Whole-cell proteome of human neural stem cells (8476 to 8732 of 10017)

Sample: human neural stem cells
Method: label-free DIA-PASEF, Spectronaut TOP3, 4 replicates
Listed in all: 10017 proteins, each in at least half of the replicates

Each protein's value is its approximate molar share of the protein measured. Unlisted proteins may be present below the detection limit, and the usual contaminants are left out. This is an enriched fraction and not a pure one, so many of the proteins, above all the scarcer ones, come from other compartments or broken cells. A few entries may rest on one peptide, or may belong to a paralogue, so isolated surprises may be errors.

| symbol | amount (ppm) |
| --- | --- |
| EXO1 | 6.6 |
| FLRT2 | 6.6 |
| RAB38 | 6.6 |
| USP40 | 6.6 |
| SFMBT1 | 6.6 |
| CNTN2 | 6.6 |
| GAREM1 | 6.6 |
| PCDH17 | 6.6 |
| TECPR1 | 6.6 |
| NDST2 | 6.6 |
| PPP1R37 | 6.6 |
| NICN1 | 6.6 |
| FOXO1 | 6.6 |
| ZNF397 | 6.6 |
| RCN3 | 6.6 |
| EID2 | 6.6 |
| PRIMPOL | 6.6 |
| PDSS1 | 6.6 |
| JAKMIP2 | 6.6 |
| SETD6 | 6.6 |
| NPTXR | 6.6 |
| NDNF | 6.6 |
| CCDC171 | 6.6 |
| RPS6KC1 | 6.6 |
| TMOD2 | 6.5 |
| CC2D2B | 6.5 |
| MEIS2 | 6.5 |
| CEP135 | 6.5 |
| TENT4A | 6.5 |
| HTD2 | 6.5 |
| ITPRIP | 6.5 |
| MIIP | 6.5 |
| MMP14 | 6.5 |
| CCDC152 | 6.5 |
| PYGM | 6.5 |
| ATXN7 | 6.5 |
| MRPL52 | 6.5 |
| MTRR | 6.5 |
| TMEM104 | 6.5 |
| HAAO | 6.5 |
| PCGF3 | 6.5 |
| QSOX1 | 6.5 |
| SLC29A4 | 6.5 |
| CARD19 | 6.5 |
| SNX14 | 6.5 |
| MAST1 | 6.5 |
| TASOR2 | 6.5 |
| MTRF1 | 6.5 |
| SYT17 | 6.5 |
| DGCR2 | 6.5 |
| CHPF | 6.4 |
| TDRD7 | 6.4 |
| ZSCAN5A | 6.4 |
| L1TD1 | 6.4 |
| ULBP3 | 6.4 |
| KIF16B | 6.4 |
| CMTM8 | 6.4 |
| STIMATE | 6.4 |
| ORMDL2 | 6.4 |
| RRN3P2 | 6.4 |
| XYLT2 | 6.4 |
| ATOX1 | 6.4 |
| RWDD3 | 6.4 |
| LPIN3 | 6.4 |
| CELSR3 | 6.4 |
| LRR1 | 6.4 |
| BTD | 6.4 |
| CLEC16A | 6.4 |
| ZNF12 | 6.4 |
| ARMC5 | 6.4 |
| BAZ2A | 6.4 |
| KLHL18 | 6.4 |
| AGO4 | 6.4 |
| CMTR2 | 6.4 |
| TANK | 6.4 |
| ICA1L | 6.4 |
| PLEKHF2 | 6.4 |
| TMCO3 | 6.4 |
| FCHSD1 | 6.4 |
| ACAP3 | 6.4 |
| LTO1 | 6.4 |
| USF2 | 6.4 |
| ARHGAP23 | 6.3 |
| AK5 | 6.3 |
| PAQR9 | 6.3 |
| ZNF496 | 6.3 |
| ZNF34 | 6.3 |
| ZNF446 | 6.3 |
| ZNF708 | 6.3 |
| BACH2 | 6.3 |
| SIAH1 | 6.3 |
| PHF20 | 6.3 |
| PRKCB | 6.3 |
| FADS3 | 6.3 |
| GREM1 | 6.3 |
| CERK | 6.3 |
| SLC2A4 | 6.3 |
| C1RL | 6.3 |
| SEPTIN4 | 6.3 |
| ALG13 | 6.3 |
| FAM89A | 6.3 |
| TROAP | 6.3 |
| IRF2 | 6.3 |
| NRARP | 6.3 |
| CYP7B1 | 6.3 |
| LARGE1 | 6.3 |
| CTDSP2 | 6.3 |
| SMO | 6.3 |
| CRYZ | 6.3 |
| CCDC61 | 6.3 |
| SETD9 | 6.3 |
| RIGI | 6.3 |
| FUZ | 6.3 |
| ZNF597 | 6.3 |
| PAQR7 | 6.3 |
| RNF41 | 6.3 |
| PRKAG2 | 6.3 |
| ZNF7 | 6.3 |
| PCDHGB4 | 6.3 |
| CDK10 | 6.2 |
| ZNF14 | 6.2 |
| ZNF595 | 6.2 |
| ID1 | 6.2 |
| ATG101 | 6.2 |
| RNF11 | 6.2 |
| ZNF805 | 6.2 |
| LYRM9 | 6.2 |
| CDC42EP2 | 6.2 |
| FBXO9 | 6.2 |
| CPLANE1 | 6.2 |
| ZDHHC21 | 6.2 |
| CRYBA1 | 6.2 |
| TBC1D19 | 6.2 |
| AEBP1 | 6.2 |
| NEU3 | 6.2 |
| ZNF616 | 6.2 |
| BTG3 | 6.2 |
| TRPM4 | 6.2 |
| SLC2A13 | 6.2 |
| ZNF567 | 6.2 |
| PRKCG | 6.2 |
| ZBTB45 | 6.2 |
| COL9A1 | 6.2 |
| ASH1L | 6.2 |
| XIRP2 | 6.2 |
| PLA2G6 | 6.2 |
| ZFHX4 | 6.2 |
| ZNF718 | 6.2 |
| RCCD1 | 6.2 |
| ATP7B | 6.1 |
| SLFN5 | 6.1 |
| SQOR | 6.1 |
| ZNF587 | 6.1 |
| BAZ1A | 6.1 |
| EPAS1 | 6.1 |
| CALCOCO1 | 6.1 |
| KIF17 | 6.1 |
| MANSC1 | 6.1 |
| NME5 | 6.1 |
| REXO1 | 6.1 |
| C2CD2L | 6.1 |
| RECK | 6.1 |
| SRXN1 | 6.1 |
| PRMT2 | 6.1 |
| S100A14 | 6.1 |
| CSNK1G1 | 6.1 |
| DRC1 | 6.1 |
| LRP12 | 6.1 |
| CLK4 | 6.1 |
| MYO5B | 6.1 |
| SRY | 6.1 |
| SHC3 | 6.1 |
| SYDE1 | 6.1 |
| FGFR2 | 6.1 |
| SHANK3 | 6.1 |
| SELENOM | 6.1 |
| EFS | 6.1 |
| EDNRB | 6.1 |
| PHF12 | 6.1 |
| TMTC2 | 6.1 |
| ACTL6B | 6 |
| ASNSD1 | 6 |
| RAD51D | 6 |
| POLE4 | 6 |
| CAMTA1 | 6 |
| NAA60 | 6 |
| KCNK10 | 6 |
| IQSEC2 | 6 |
| USP44 | 6 |
| PPIP5K1 | 6 |
| TRIM4 | 6 |
| CEP72 | 6 |
| BCLAF3 | 6 |
| TAF1B | 6 |
| DEF8 | 6 |
| AMIGO3 | 6 |
| LIPT1 | 6 |
| CCKBR | 6 |
| SLIT1 | 6 |
| PLCL2 | 6 |
| CDYL2 | 6 |
| SH3BGR | 6 |
| FZD6 | 6 |
| GYPC | 6 |
| CASKIN2 | 6 |
| ZSCAN31 | 6 |
| SSNA1 | 6 |
| KIAA0753 | 6 |
| FBXL2 | 6 |
| B3GNTL1 | 6 |
| PUSL1 | 6 |
| SGSM2 | 5.9 |
| KLHDC8A | 5.9 |
| TOPORS | 5.9 |
| MMP16 | 5.9 |
| CDH3 | 5.9 |
| ARHGAP31 | 5.9 |
| ZKSCAN7 | 5.9 |
| DGKE | 5.9 |
| HPS4 | 5.9 |
| FBXO33 | 5.9 |
| L1RE1 | 5.9 |
| PIK3R1 | 5.9 |
| COL6A2 | 5.9 |
| MADD | 5.9 |
| PRDM4 | 5.9 |
| KDM4D | 5.9 |
| KAZN | 5.9 |
| TRIM37 | 5.9 |
| PIF1 | 5.9 |
| ABHD17C | 5.9 |
| SLC27A3 | 5.9 |
| FGFR1OP2 | 5.9 |
| CYLD | 5.9 |
| TSPAN4 | 5.9 |
| NDUFV3 | 5.9 |
| CTBS | 5.9 |
| B2M | 5.9 |
| NPHP4 | 5.9 |
| TSPAN5 | 5.9 |
| FAM219A | 5.9 |
| ANKRD13C | 5.9 |
| PPP2R5B | 5.9 |
| STK17B | 5.9 |
| CCNDBP1 | 5.9 |
| SSH2 | 5.9 |
| FAM167A | 5.8 |
| ARL4A | 5.8 |
| STRADA | 5.8 |
| CFAP418 | 5.8 |
| MPHOSPH9 | 5.8 |
| TMEM138 | 5.8 |
| KCTD3 | 5.8 |
| FOXM1 | 5.8 |
| IGFBPL1 | 5.8 |
| ABHD17A | 5.8 |
| SH3D19 | 5.8 |